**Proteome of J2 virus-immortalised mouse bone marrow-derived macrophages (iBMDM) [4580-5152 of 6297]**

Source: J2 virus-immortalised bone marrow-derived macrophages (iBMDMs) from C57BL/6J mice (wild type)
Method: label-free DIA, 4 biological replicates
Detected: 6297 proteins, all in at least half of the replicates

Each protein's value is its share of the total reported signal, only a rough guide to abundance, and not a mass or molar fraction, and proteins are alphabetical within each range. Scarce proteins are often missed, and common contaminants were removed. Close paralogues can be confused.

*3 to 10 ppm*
Aasdhppt L-aminoadipate-semialdehyde dehydrogenase-phosphopantetheinyl transferase
Abca1 Phospholipid-transporting ATPase ABCA1
Abcb10 ATP-binding cassette sub-family B member 10, mitochondrial
Abraxas1 BRCA1-A complex subunit Abraxas 1
Acss2 Acetyl-coenzyme A synthetase, cytoplasmic
Actr6 Actin-related protein 6
Afg1l AFG1-like ATPase
Aftph Aftiphilin
Aida Axin interactor, dorsalization-associated protein
Airim AFG2-interacting ribosome maturation factor
Akap9 A-kinase anchor protein 9
Aldh6a1 Methylmalonate-semialdehyde/malonate-semialdehyde dehydrogenase [acylating], mitochondrial
Alg11 GDP-Man:Man(3)GlcNAc(2)-PP-Dol alpha-1,2-mannosyltransferase
Alpl Alkaline phosphatase, tissue-nonspecific isozyme
Ambra1 Activating molecule in BECN1-regulated autophagy protein 1
Ammecr1 Nuclear protein AMMECR1
Ampd3 AMP deaminase 3
Ankmy2 Ankyrin repeat and MYND domain-containing protein 2
Ankrd13a Ankyrin repeat domain-containing protein 13A
Ankrd28 Serine/threonine-protein phosphatase 6 regulatory ankyrin repeat subunit A
Ankrd49 Ankyrin repeat domain-containing protein 49
Antkmt Adenine nucleotide translocase lysine N-methyltransferase
Antxr1 Anthrax toxin receptor 1
Ap4m1 AP-4 complex subunit mu-1
Ap5m1 AP-5 complex subunit mu-1
Appl2 DCC-interacting protein 13-beta
Arfgef3 Brefeldin A-inhibited guanine nucleotide-exchange protein 3
Arhgap11a Rho GTPase-activating protein 11A
Arhgap5 Rho GTPase-activating protein 5
Arid4a AT-rich interactive domain-containing protein 4A
Arih2 E3 ubiquitin-protein ligase ARIH2
Arl2bp ADP-ribosylation factor-like protein 2-binding protein
Arnt Aryl hydrocarbon receptor nuclear translocator
Arrdc1 Arrestin domain-containing protein 1
Asb3 Ankyrin repeat and SOCS box protein 3
Atad5 ATPase family AAA domain-containing protein 5
Atg2a Autophagy-related protein 2 homolog A
Atg2b Autophagy-related protein 2 homolog B
Atm Serine-protein kinase ATM
Atp6v0a2 V-type proton ATPase 116 kDa subunit a 2
Atp9b Probable phospholipid-transporting ATPase IIB
Atrip ATR-interacting protein
B3galt6 Beta-1,3-galactosyltransferase 6
B4galt7 Beta-1,4-galactosyltransferase 7
Bacc1 BPTF-associated chromatin complex component 1
Bag5 BAG family molecular chaperone regulator 5
Banp Protein BANP
Bcl7b B-cell CLL/lymphoma 7 protein family member B
Bhlhe41 Class E basic helix-loop-helix protein 41
Bnip2 BCL2/adenovirus E1B 19 kDa protein-interacting protein 2
Borcs6 BLOC-1-related complex subunit 6
Brap BRCA1-associated protein
Brd1 Bromodomain-containing protein 1
Brms1 Breast cancer metastasis-suppressor 1 homolog
C2cd5 C2 domain-containing protein 5
C3 Complement C3
Ca12 Carbonic anhydrase 12
Caap1 Caspase activity and apoptosis inhibitor 1
Casp7 Caspase-7
Ccdc174 Coiled-coil domain-containing protein 174
Ccdc50 Coiled-coil domain-containing protein 50
Ccdc88a Girdin
Ccdc90b Coiled-coil domain-containing protein 90B, mitochondrial
Ccdc91 Coiled-coil domain-containing protein 91
Ccdc97 Coiled-coil domain-containing protein 97
Ccna2 Cyclin-A2
Cd180 CD180 antigen
Cd200r1 Cell surface glycoprotein CD200 receptor 1
Cd22 B-cell receptor CD22
Cdc26 Anaphase-promoting complex subunit CDC26
Cdc27 Cell division cycle protein 27 homolog
Cdca2 Cell division cycle-associated protein 2
Cdca5 Sororin
Cdk13 Cyclin-dependent kinase 13
Cenpb Major centromere autoantigen B
Cenpe Centromere-associated protein E
Cep131 Centrosomal protein of 131 kDa
Chd7 Chromodomain-helicase-DNA-binding protein 7
Chek2 Serine/threonine-protein kinase Chk2
Chid1 Chitinase domain-containing protein 1
Chka Choline kinase alpha
Chmp1b2 Charged multivesicular body protein 1B2
Chst14 Carbohydrate sulfotransferase 14
Chuk Inhibitor of nuclear factor kappa-B kinase subunit alpha
Cit Citron Rho-interacting kinase
Clcn5 H(+)/Cl(-) exchange transporter 5
Cln5 Bis(monoacylglycero)phosphate synthase CLN5
Cln8 Protein CLN8
Clptm1l Lipid scramblase CLPTM1L
Cmbl Carboxymethylenebutenolidase homolog
Cmpk2 UMP-CMP kinase 2, mitochondrial
Cnot6l CCR4-NOT transcription complex subunit 6-like
Commd4 COMM domain-containing protein 4
Commd6 COMM domain-containing protein 6
Cops7b COP9 signalosome complex subunit 7b
Coq8b Atypical kinase COQ8B, mitochondrial
Cox7a2 Cytochrome c oxidase subunit 7A2, mitochondrial
Crebbp Histone lysine acetyltransferase CREBBP
Cryzl1 Quinone oxidoreductase-like protein 1
Csf2ra Granulocyte-macrophage colony-stimulating factor receptor subunit alpha
Ctdnep1 CTD nuclear envelope phosphatase 1
Cth Cystathionine gamma-lyase
Ctsh Pro-cathepsin H
Cutc Copper homeostasis protein cutC homolog
Cxcr4 C-X-C chemokine receptor type 4
Cyb5r4 Cytochrome b5 reductase 4
Cyhr1 Cysteine and histidine-rich protein 1
Cyp4f3 Cytochrome P450 4F3
Dctn5 Dynactin subunit 5
Dcun1d2 DCN1-like protein 2
Ddhd1 Phospholipase DDHD1
Ddx55 ATP-dependent RNA helicase DDX55
Def6 Differentially expressed in FDCP 6
Desi1 Desumoylating isopeptidase 1
Dgcr8 Microprocessor complex subunit DGCR8
Dgke Diacylglycerol kinase epsilon
Dhrs11 Dehydrogenase/reductase SDR family member 11
Dhrs3 Short-chain dehydrogenase/reductase 3
Dhrsx Polyprenol dehydrogenase
Diablo Diablo IAP-binding mitochondrial protein
Dicer1 Endoribonuclease Dicer
Dmac2l ATP synthase subunit s, mitochondrial
Dnajb4 DnaJ homolog subfamily B member 4
Dnajc16 DnaJ homolog subfamily C member 16
Dock3 Dedicator of cytokinesis protein 3
Dock4 Dedicator of cytokinesis protein 4
DSCC1 Sister chromatid cohesion protein DCC1
Dst Dystonin
Dus2 tRNA-dihydrouridine(20) synthase [NAD(P)+]-like
Dync2i2 Cytoplasmic dynein 2 intermediate chain 2
Dyrk1a Dual specificity tyrosine-phosphorylation-regulated kinase 1A
Eef1akmt2 EEF1A lysine methyltransferase 2
Efcab14 EF-hand calcium-binding domain-containing protein 14
Efr3a Protein EFR3 homolog A
Ehd3/Ehd1 EH domain-containing protein 3
Eif4e3 Eukaryotic translation initiation factor 4E type 3
Elmod2 ELMO domain-containing protein 2
Elovl1 Very long chain fatty acid elongase 1
Elp6 Elongator complex protein 6
Epn1 Epsin-1
Erc1 ELKS/Rab6-interacting/CAST family member 1
Ercc3 General transcription and DNA repair factor IIH helicase/translocase subunit XPB
Ergic2 Endoplasmic reticulum-Golgi intermediate compartment protein 2
Etv3 ETS translocation variant 3
Exoc6b Exocyst complex component 6B
Ext2 Exostosin-2
Fam120c Constitutive coactivator of PPAR-gamma-like protein 2
Fam177a1 Protein FAM177A1
Fbxl20 F-box/LRR-repeat protein 20
Fbxo30 F-box only protein 30
Fbxo38 F-box only protein 38
Fcgrt IgG receptor FcRn large subunit p51
Fdft1 Squalene synthase
Fem1b Protein fem-1 homolog B
Fkbpl FK506-binding protein-like
Fmn1 Formin-1
Fn3krp Ketosamine-3-kinase
Fnbp1l Formin-binding protein 1-like
Fndc3a Fibronectin type-III domain-containing protein 3A
Fnip2 Folliculin-interacting protein 2
Fntb Protein farnesyltransferase subunit beta
Fra10ac1 Protein FRA10AC1 homolog
Frmd4a FERM domain-containing protein 4A
Fzd7 Frizzled-7
Galnt12 Polypeptide N-acetylgalactosaminyltransferase 12
Gas2l3 GAS2-like protein 3
Gas7 Growth arrest-specific protein 7
Gemin2 Gem-associated protein 2
Ggact Gamma-glutamylaminecyclotransferase
Glipr1 Glioma pathogenesis-related protein 1
Gngt2 Guanine nucleotide-binding protein G(I)/G(S)/G(O) subunit gamma-T2
Golga4 Golgin subfamily A member 4
Gon4l GON-4-like protein
Gpam Glycerol-3-phosphate acyltransferase 1, mitochondrial
Gpatch1 G patch domain-containing protein 1
Gpatch11 G patch domain-containing protein 11
Gramd4 GRAM domain-containing protein 4
Gse1 Genetic suppressor element 1
Gtf2h3 General transcription factor IIH subunit 3
Gtf2h4 General transcription factor IIH subunit 4
Gtpbp10 GTP-binding protein 10
Haus3 HAUS augmin-like complex subunit 3
Heatr5b HEAT repeat-containing protein 5B
Herc2 E3 ubiquitin-protein ligase HERC2
Hfe Hereditary hemochromatosis protein homolog
Hif1an Hypoxia-inducible factor 1-alpha inhibitor
Hmg20a High mobility group protein 20A
Hmmr Hyaluronan mediated motility receptor
Hook2 Protein Hook homolog 2
Hps6 BLOC-2 complex member HPS6
Hs2st1 Heparan sulfate 2-O-sulfotransferase 1
Hspa13 Heat shock 70 kDa protein 13
Hspbap1 HSPB1-associated protein 1
Hycc1 Hyccin
Ibtk Inhibitor of Bruton tyrosine kinase
Ifi35 Interferon-induced 35 kDa protein homolog
Igf2bp2 Insulin-like growth factor 2 mRNA-binding protein 2
Igsf6 Immunoglobulin superfamily member 6
Il16 Pro-interleukin-16
Il2rg Cytokine receptor common subunit gamma
Ino80c INO80 complex subunit C
Inpp5b Type II inositol 1,4,5-trisphosphate 5-phosphatase
Ints14 Integrator complex subunit 14
Ints6l Integrator complex subunit 6-like
Ints7 Integrator complex subunit 7
Ints8 Integrator complex subunit 8
Iqsec1 IQ motif and SEC7 domain-containing protein 1
Irf2 Interferon regulatory factor 2
Irf8 Interferon regulatory factor 8
Isca1 Iron-sulfur cluster assembly 1 homolog, mitochondrial
Itm2b Integral membrane protein 2B
Itpk1 Inositol-tetrakisphosphate 1-kinase
Itsn1 Intersectin-1
Ivns1abp Influenza virus NS1A-binding protein homolog
Jade2 E3 ubiquitin-protein ligase Jade-2
Jagn1 Protein jagunal homolog 1
Jmjd8 JmjC domain-containing protein 8
Kansl1 KAT8 regulatory NSL complex subunit 1
Kat2a Histone acetyltransferase KAT2A
Kat7 Histone acetyltransferase KAT7
Kat8 Histone acetyltransferase KAT8
Katnal1/Katna1 Katanin p60 ATPase-containing subunit A-like 1
Kdm1b Lysine-specific histone demethylase 1B
Kdm2b Lysine-specific demethylase 2B
Kdm5a Lysine-specific demethylase 5A
Kiaa0513 Uncharacterized protein KIAA0513
Kif20b Kinesin-like protein KIF20B
Kif23 Kinesin-like protein KIF23
Kifc3 Kinesin-like protein KIFC3
Klhl22 Kelch-like protein 22
Kmt2b Histone-lysine N-methyltransferase 2B
Kpna4 Importin subunit alpha-3
Ldlr Low-density lipoprotein receptor
Limk1 LIM domain kinase 1
Limk2 LIM domain kinase 2
Llgl1 Lethal(2) giant larvae protein homolog 1
Lrba Lipopolysaccharide-responsive and beige-like anchor protein
Lrch1 Leucine-rich repeat and calponin homology domain-containing protein 1
Lrp12 Low-density lipoprotein receptor-related protein 12
Lrrc20 Leucine-rich repeat-containing protein 20
Lrrc41 Leucine-rich repeat-containing protein 41
Lsm11 U7 snRNA-associated Sm-like protein LSm11
Lsm14b Protein LSM14 homolog B
Lysmd1 LysM and putative peptidoglycan-binding domain-containing protein 1
Map2k6 Dual specificity mitogen-activated protein kinase kinase 6
Map2k7 Dual specificity mitogen-activated protein kinase kinase 7
Map3k1 Mitogen-activated protein kinase kinase kinase 1
Map3k2 Mitogen-activated protein kinase kinase kinase 2
Map3k4 Mitogen-activated protein kinase kinase kinase 4
Map3k7 Mitogen-activated protein kinase kinase kinase 7
Map4k1 Mitogen-activated protein kinase kinase kinase kinase 1
Mapk9 Mitogen-activated protein kinase 9
Marf1 Meiosis regulator and mRNA stability factor 1
Mark3 MAP/microtubule affinity-regulating kinase 3
Mcm10 Protein MCM10 homolog
Med1 Mediator of RNA polymerase II transcription subunit 1
Med12 Mediator of RNA polymerase II transcription subunit 12
Med14 Mediator of RNA polymerase II transcription subunit 14
Med20 Mediator of RNA polymerase II transcription subunit 20
Med7 Mediator of RNA polymerase II transcription subunit 7
Men1 Menin
Mettl3 N(6)-adenosine-methyltransferase catalytic subunit METTL3
Mettl6 tRNA N(3)-cytidine methyltransferase METTL6
Mff Mitochondrial fission factor
Mfge8 Lactadherin
Mfn1 Mitofusin-1
Mfn2 Mitofusin-2
Mgat4b Alpha-1,3-mannosyl-glycoprotein 4-beta-N-acetylglucosaminyltransferase B
Mgat5 Alpha-1,6-mannosylglycoprotein 6-beta-N-acetylglucosaminyltransferase A
Mgrn1 E3 ubiquitin-protein ligase MGRN1
Mib2 E3 ubiquitin-protein ligase MIB2
Micu2 Calcium uptake protein 2, mitochondrial
Mindy3 Ubiquitin carboxyl-terminal hydrolase MINDY-3
Mink1 Misshapen-like kinase 1
Mios GATOR2 complex protein MIOS
Mkln1 Muskelin
Mmaa Methylmalonic aciduria type A homolog, mitochondrial
Mnd1 Meiotic nuclear division protein 1 homolog
Mospd2 Motile sperm domain-containing protein 2
Mpg DNA-3-methyladenine glycosylase
Mrm2 rRNA methyltransferase 2, mitochondrial
Mrps18c Small ribosomal subunit protein bS18m
Mtcl2 Microtubule cross-linking factor 2
Mthfsd Methenyltetrahydrofolate synthase domain-containing protein
Mtmr1 Phosphatidylinositol-3-phosphate phosphatase MTMR1
Mtres1 Mitochondrial transcription rescue factor 1
Mvk Mevalonate kinase
Nacc1 Nucleus accumbens-associated protein 1
Naip6/Naip2 Baculoviral IAP repeat-containing protein 1f
Nbeal2 Neurobeachin-like protein 2
Nck2 Cytoplasmic protein NCK2
Nckipsd NCK-interacting protein with SH3 domain
Ndor1 NADPH-dependent diflavin oxidoreductase 1
Nek4 Serine/threonine-protein kinase Nek4
Nek6 Serine/threonine-protein kinase Nek6
Nenf Neudesin
Nfam1 NFAT activation molecule 1
Nfatc2ip NFATC2-interacting protein
Nfrkb Nuclear factor related to kappa-B-binding protein
Nfx1 Transcriptional repressor NF-X1
Nme6 Nucleoside diphosphate kinase 6
Nmnat3 Nicotinamide/nicotinic acid mononucleotide adenylyltransferase 3
Nmt2 Glycylpeptide N-tetradecanoyltransferase 2
Nr2c1 Nuclear receptor subfamily 2 group C member 1
Nr2c2 Nuclear receptor subfamily 2 group C member 2
Nrbf2 Nuclear receptor-binding factor 2
Nsd2 Histone-lysine N-methyltransferase NSD2
Nsl1 Kinetochore-associated protein NSL1 homolog
Nt5c3a Cytosolic 5'-nucleotidase 3A
Nudt14 Uridine diphosphate glucose pyrophosphatase NUDT14
Nudt4 Diphosphoinositol polyphosphate phosphohydrolase 2
Ogfod1 Prolyl 3-hydroxylase OGFOD1
Ogfod3 2-oxoglutarate and iron-dependent oxygenase domain-containing protein 3
Orc1 Origin recognition complex subunit 1
Orc5 Origin recognition complex subunit 5
Ormdl2 ORM1-like protein 2
Osbpl2 Oxysterol-binding protein-related protein 2
Osbpl3 Oxysterol-binding protein-related protein 3
Oxsm 3-oxoacyl-[acyl-carrier-protein] synthase, mitochondrial
Paat ATPase PAAT
Pafah2 Platelet-activating factor acetylhydrolase 2, cytoplasmic
Pan3 PAN2-PAN3 deadenylation complex subunit Pan3
Parp12 Protein mono-ADP-ribosyltransferase PARP12
Parp4 Protein mono-ADP-ribosyltransferase PARP4
Pbx2 Pre-B-cell leukemia transcription factor 2
Pbxip1 Pre-B-cell leukemia transcription factor-interacting protein 1
Pcif1 mRNA (2'-O-methyladenosine-N(6)-)-methyltransferase
Pclaf PCNA-associated factor
Pcnt Pericentrin
Pdcl Phosducin-like protein
Pdp1 [Pyruvate dehydrogenase [acetyl-transferring]]-phosphatase 1, mitochondrial
Pdpr Pyruvate dehydrogenase phosphatase regulatory subunit, mitochondrial
Pdss2 All trans-polyprenyl-diphosphate synthase PDSS2
Pdzd8 PDZ domain-containing protein 8
Peds1 Plasmanylethanolamine desaturase 1
Pex1 Peroxisomal ATPase PEX1
Pex12 Peroxisome assembly protein 12
Pex3 Peroxisomal biogenesis factor 3
Pfkfb4 6-phosphofructo-2-kinase/fructose-2,6-bisphosphatase 4
Pgm2l1 Glucose 1,6-bisphosphate synthase
Pgs1 CDP-diacylglycerol--glycerol-3-phosphate 3-phosphatidyltransferase, mitochondrial
Phactr4 Phosphatase and actin regulator 4
Phaf1 Phagosome assembly factor 1
Phc3 Polyhomeotic-like protein 3
Phykpl 5-phosphohydroxy-L-lysine phospho-lyase
Pias1 E3 SUMO-protein ligase PIAS1
Pias4 E3 SUMO-protein ligase PIAS4
Piezo1 Piezo-type mechanosensitive ion channel component 1
Pik3r2 Phosphatidylinositol 3-kinase regulatory subunit beta
Pik3r6 Phosphoinositide 3-kinase regulatory subunit 6
Pimreg Protein PIMREG
Pmf1 Polyamine-modulated factor 1
Pmm1 Phosphomannomutase 1
Pofut2 GDP-fucose protein O-fucosyltransferase 2
Poglut3 Protein O-glucosyltransferase 3
Polr2m DNA-directed RNA polymerase II subunit GRINL1A
Polrmt DNA-directed RNA polymerase, mitochondrial
Ppp1r12b Protein phosphatase 1 regulatory subunit 12B
Ppp2r2d Serine/threonine-protein phosphatase 2A 55 kDa regulatory subunit B delta isoform
Prag1 Inactive tyrosine-protein kinase PRAG1
Prc1 Protein regulator of cytokinesis 1
Prkag1 5'-AMP-activated protein kinase subunit gamma-1
Prkar2b cAMP-dependent protein kinase type II-beta regulatory subunit
Prpf18 Pre-mRNA-splicing factor 18
Prpf39 Pre-mRNA-processing factor 39
Psd4 PH and SEC7 domain-containing protein 4
Psmc3ip Homologous-pairing protein 2 homolog
Psme4 Proteasome activator complex subunit 4
Ptcd1 Pentatricopeptide repeat-containing protein 1, mitochondrial
Ptdss2 Phosphatidylserine synthase 2
Ptp4a2/Ptp4a1 Protein tyrosine phosphatase type IVA 2
Ptrh1 Probable peptidyl-tRNA hydrolase
Pus7l Pseudouridylate synthase PUS7L
Pusl1 tRNA pseudouridine synthase-like 1
Q8K039 Uncharacterized protein KIAA1143 homolog
Q922M7 Ashwin
Q9CX25 Uncharacterized protein C10orf143 homolog
Rab11fip1 Rab11 family-interacting protein 1
Rab5if GEL complex subunit OPTI
Rad51 DNA repair protein RAD51 homolog 1
Radx RPA-related protein RADX
Rai1 Retinoic acid-induced protein 1
Ralbp1 RalA-binding protein 1
Rassf4 Ras association domain-containing protein 4
Rbfox2 RNA binding protein fox-1 homolog 2
Rbks Ribokinase
Rbl1 Retinoblastoma-like protein 1
Rbm12b2/Rbm12b1 RNA-binding protein 12B-B
Rbms2 RNA-binding motif, single-stranded-interacting protein 2
Rc3h1 Roquin-1
Recql ATP-dependent DNA helicase Q1
Recql5 ATP-dependent DNA helicase Q5
Relch RAB11-binding protein RELCH
Repin1 DNA-binding protein REPIN1
Rgs14 Regulator of G-protein signaling 14
Rgs3 Regulator of G-protein signaling 3
Rhob Rho-related GTP-binding protein RhoB
Rimoc1 RAB7A-interacting MON1-CCZ1 complex subunit 1
Riok3 Serine/threonine-protein kinase RIO3
Rmdn1 Regulator of microtubule dynamics protein 1
Rmnd5a E3 ubiquitin-protein ligase RMND5A
Rnaseh1 Ribonuclease H1
Rnf123 E3 ubiquitin-protein ligase RNF123
Rnf149 E3 ubiquitin-protein ligase RNF149
Rnf214 RING finger protein 214
Rnf31 E3 ubiquitin-protein ligase RNF31
Rnpc3 RNA-binding region-containing protein 3
Rreb1 Ras-responsive element-binding protein 1
Rrp36 Ribosomal RNA processing protein 36 homolog
Rxra/Rxrb Retinoic acid receptor RXR-alpha
Samd4a Protein Smaug homolog 1
Samd4b Protein Smaug homolog 2
Sap30 Histone deacetylase complex subunit SAP30
Saraf Store-operated calcium entry-associated regulatory factor
Scamp1 Secretory carrier-associated membrane protein 1
Selenok Selenoprotein K
Senp7 Sentrin-specific protease 7
Sik3 Serine/threonine-protein kinase SIK3
Sil1 Nucleotide exchange factor SIL1
Sirt1 NAD-dependent protein deacetylase sirtuin-1
Slc15a3 Solute carrier family 15 member 3
Slc16a10 Monocarboxylate transporter 10
Slc1a4 Neutral amino acid transporter A
Slc25a15 Mitochondrial ornithine transporter 1
Slc30a6 Zinc transporter 6
Slc30a9 Proton-coupled zinc antiporter SLC30A9, mitochondrial
Slc35e1 Solute carrier family 35 member E1
Slc39a10 Zinc transporter ZIP10
Slc43a2 Large neutral amino acids transporter small subunit 4
Slc8a1 Sodium/calcium exchanger 1
Slc9a8 Sodium/hydrogen exchanger 8
Slmap Sarcolemmal membrane-associated protein
Smc6 Structural maintenance of chromosomes protein 6
Smcr8 Guanine nucleotide exchange protein SMCR8
Smdt1 Essential MCU regulator, mitochondrial
Smg6 Telomerase-binding protein EST1A
Smg7 Nonsense-mediated mRNA decay factor SMG7
Smpd2 Sphingomyelin phosphodiesterase 2
Snupn Snurportin-1
Snx29 Sorting nexin-29
Sorl1 Sortilin-related receptor
Sos1 Son of sevenless homolog 1
Sowahc Ankyrin repeat domain-containing protein SOWAHC
Sp1 Transcription factor Sp1
Sp100 Nuclear autoantigen Sp-100
Sp110 Sp110 nuclear body protein
Sp2 Transcription factor Sp2
Spc25 Kinetochore protein Spc25
Spen Msx2-interacting protein
Ssh3 Protein phosphatase Slingshot homolog 3
St6galnac4 Alpha-N-acetyl-neuraminyl-2,3-beta-galactosyl-1,3-N-acetyl-galactosaminide alpha-2,6-sialyltransferase
Stard7 StAR-related lipid transfer protein 7, mitochondrial
Stk11ip Serine/threonine-protein kinase 11-interacting protein
Stk38l Serine/threonine-protein kinase 38-like
Stn1 CST complex subunit STN1
Stx18 Syntaxin-18
Sun1 SUN domain-containing protein 1
Suv39h1 Histone-lysine N-methyltransferase SUV39H1
Syne1 Nesprin-1
Tab2 TGF-beta-activated kinase 1 and MAP3K7-binding protein 2
Taf10 Transcription initiation factor TFIID subunit 10
Taf4b Transcription initiation factor TFIID subunit 4B
Taf5 Transcription initiation factor TFIID subunit 5
Taf6l TAF6-like RNA polymerase II p300/CBP-associated factor-associated factor 65 kDa subunit 6L
Tanc1 Protein TANC1
Taok1 Serine/threonine-protein kinase TAO1
Tarbp2 RISC-loading complex subunit TARBP2
Tatdn1 Deoxyribonuclease TATDN1
Tbc1d1 TBC1 domain family member 1
Tbc1d10a TBC1 domain family member 10A
Tbc1d2 TBC1 domain family member 2A
Tbc1d24 TBC1 domain family member 24
Tbc1d25 TBC1 domain family member 25
Tbc1d9b TBC1 domain family member 9B
Tbce Tubulin-specific chaperone E
Tbl1x F-box-like/WD repeat-containing protein TBL1X
Tbl1xr1 F-box-like/WD repeat-containing protein TBL1XR1
Tcf12 Transcription factor 12
Tcp11l2 T-complex protein 11-like protein 2
Tdp2 Tyrosyl-DNA phosphodiesterase 2
Tec Tyrosine-protein kinase Tec
Tent2 Poly(A) RNA polymerase GLD2
Tfdp1 Transcription factor Dp-1
Tfeb Transcription factor EB
Tgoln1 Trans-Golgi network integral membrane protein 1
Thumpd2 U6 snRNA (guanine-N(2))-methyltransferase THUMPD2
Timm8a1 Mitochondrial import inner membrane translocase subunit Tim8 A
Tjap1 Tight junction-associated protein 1
Tlk2 Serine/threonine-protein kinase tousled-like 2
Tlr9 Toll-like receptor 9
Tm7sf3 Transmembrane 7 superfamily member 3
Tmem131 Transmembrane protein 131
Tmem167a Protein kish-A
Tmem205 Transmembrane protein 205
Tmem245 Transmembrane protein 245
Tmem68 DGAT1/2-independent enzyme synthesizing storage lipids
Tmem87a Transmembrane protein 87A
Tmf1 TATA element modulatory factor
Tnfaip8 Tumor necrosis factor alpha-induced protein 8
Tnfrsf1b Tumor necrosis factor receptor superfamily member 1B
Tnrc6a Trinucleotide repeat-containing gene 6A protein
Tnrc6b Trinucleotide repeat-containing gene 6B protein
Topbp1 DNA topoisomerase 2-binding protein 1
Tor1a Torsin-1A
Tpcn1 Two pore calcium channel protein 1
Tprn Taperin
Trabd TraB domain-containing protein
Traf6 TNF receptor-associated factor 6
Trappc6a Trafficking protein particle complex subunit 6A
Trem2 Triggering receptor expressed on myeloid cells 2
Trio Triple functional domain protein
Triobp TRIO and F-actin-binding protein
Trip10 Cdc42-interacting protein 4
Trub2 Pseudouridylate synthase TRUB2, mitochondrial
Tsc1 Hamartin
Tsen2 tRNA-splicing endonuclease subunit Sen2
Tspan14 Tetraspanin-14
Tsr3 18S rRNA aminocarboxypropyltransferase
Ttf1 Transcription termination factor 1
Tti1 TELO2-interacting protein 1 homolog
Ttk Dual specificity protein kinase TTK
Tubb2b Tubulin beta-2B chain
Tubgcp3 Gamma-tubulin complex component 3
Tusc1 Tumor suppressor candidate gene 1 protein homolog
Tut4 Terminal uridylyltransferase 4
Tut7 Terminal uridylyltransferase 7
Txndc15 Thioredoxin domain-containing protein 15
Tyw3 tRNA wybutosine-synthesizing protein 3 homolog
Ube2c Ubiquitin-conjugating enzyme E2 C
Ube3c Ubiquitin-protein ligase E3C
Ubiad1 UbiA prenyltransferase domain-containing protein 1
Ublcp1 Ubiquitin-like domain-containing CTD phosphatase 1
Ubn1 Ubinuclein-1
Ubn2 Ubinuclein-2
Ubr3 E3 ubiquitin-protein ligase UBR3
Ubtd1 Ubiquitin domain-containing protein 1
Uevld Ubiquitin-conjugating enzyme E2 variant 3
Uimc1 BRCA1-A complex subunit RAP80
Unk RING finger protein unkempt homolog
Usp3 Ubiquitin carboxyl-terminal hydrolase 3
Usp38 Ubiquitin carboxyl-terminal hydrolase 38
Vps50 Syndetin
Vps8 Vacuolar protein sorting-associated protein 8 homolog
Wbp4 WW domain-binding protein 4
Wdfy3 WD repeat and FYVE domain-containing protein 3
Wdr13 WD repeat-containing protein 13
Wdr83 WD repeat domain-containing protein 83
Wdr89 WD repeat-containing protein 89
Wwox WW domain-containing oxidoreductase
Xpa DNA repair protein complementing XP-A cells homolog
Xpo6 Exportin-6
Xxylt1 Xyloside xylosyltransferase 1
Ydjc Carbohydrate deacetylase
Yipf6 Protein YIPF6
Zbtb11 Zinc finger and BTB domain-containing protein 11
Zbtb7a Zinc finger and BTB domain-containing protein 7A
Zc3h3 Zinc finger CCCH domain-containing protein 3
Zc3h8 Zinc finger CCCH domain-containing protein 8
Zcchc4 rRNA N(6)-adenosine-methyltransferase ZCCHC4
Zfand1 AN1-type zinc finger protein 1
Zfand5 AN1-type zinc finger protein 5
Zfyve16 Zinc finger FYVE domain-containing protein 16
Zfyve26 Zinc finger FYVE domain-containing protein 26
Zgpat Zinc finger CCCH-type with G patch domain-containing protein
Zhx3 Zinc fingers and homeoboxes protein 3
Znf143 Zinc finger protein 143
Znf148 Zinc finger protein 148
Znf281 Zinc finger protein 281
Znf346 Zinc finger protein 346
Znf48 Zinc finger protein 48
Znf609 Zinc finger protein 609
Znf800 Zinc finger protein 800
Zscan26 Zinc finger and SCAN domain-containing protein 26